## Sus scrofa GMPS, GMP synthase (glutamine-hydrolyzing) [A0A286ZY37]

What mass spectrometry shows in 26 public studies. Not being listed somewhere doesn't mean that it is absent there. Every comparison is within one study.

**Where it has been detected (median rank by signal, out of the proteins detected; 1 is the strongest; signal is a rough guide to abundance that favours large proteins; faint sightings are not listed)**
pituitary gland; no. 360 of 6400 (1 study)
pancreatic ductal organoids; no. 530 of 8300 (1 study)
IPEC-J2 cells (Sus scrofa with Salmonella enterica); no. 290 of 2100 (1 study)
lung lower lobe; no. 420 of 3200 (1 study)
lung upper lobe; no. 440 of 2900 (1 study)
oocytes; no. 350 of 1700 (1 study)
IPEC-J2 cells; no. 420 of 2000 (1 study)
endometrium; no. 920 of 5100 (1 study)
granulosa cells; no. 910 of 3700 (2 studies, 610 to 1200)
cerebral cortex; no. 1000 of 4600 (1 study)
peripheral blood mononuclear cells; no. 860 of 2800 (1 study)
liver; no. 1200 of 5600 (1 study)
pancreas; no. 1400 of 6500 (2 studies, 1300 to 1400)
anterior pituitary cells; no. 1500 of 6400 (1 study)
duodenum; no. 1200 of 3500 (1 study)
jejunum; no. 1300 of 3500 (1 study)
airway leukocytes; no. 1100 of 2400 (1 study)
stomach fundus; no. 1100 of 2400 (1 study)
small intestine submucosa; no. 850 of 1300 (1 study)
left atrium; no. 1700 of 5200 (1 study)
caudate nucleus; no. 1700 of 5100 (1 study)
right atrium; no. 1700 of 5200 (1 study)
jejunum (Sus scrofa domesticus with Porcine epidemic diarrhea virus); no. 870 of 1300 (1 study)
longissimus dorsi muscle; no. 1800 of 5100 (1 study)
left ventricle; no. 1900 of 5000 (1 study)
distal colon; no. 1500 of 3200 (1 study)
lung; no. 1800 of 4200 (2 studies, 1400 to 2100)
right ventricle; no. 2000 of 5000 (1 study)
kidney; no. 1700 of 3300 (1 study)
skeletal muscle; no. 1700 of 3000 (1 study)
breast; no. 1500 of 2200 (1 study)
proximal colon; no. 1900 of 3500 (1 study)
lung; no. 2200 of 4600 (1 study)
stomach pylorus; no. 1800 of 3000 (1 study)
ileum; no. 2100 of 3300 (1 study)
cecum; no. 2200 of 3500 (1 study)
heart left ventricle; no. 2400 of 3500 (1 study)